PF3D7_1215500 (RIIa domain-containing protein), Plasmodium falciparum

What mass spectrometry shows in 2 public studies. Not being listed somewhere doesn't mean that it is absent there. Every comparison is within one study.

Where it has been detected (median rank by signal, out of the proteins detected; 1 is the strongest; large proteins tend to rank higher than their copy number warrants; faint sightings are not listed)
  stage V gametocytes	#1300 of 2300 (1 study)

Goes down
  Plasmodium falciparum IGP2 gametocytes in cultured human red blood cells; DPL deletion vs wild type, day 9: 5.6-fold (n=4)
  Plasmodium falciparum IGP2 gametocytes in cultured human red blood cells; DPL deletion vs wild type, day 12: 7.4-fold (n=4)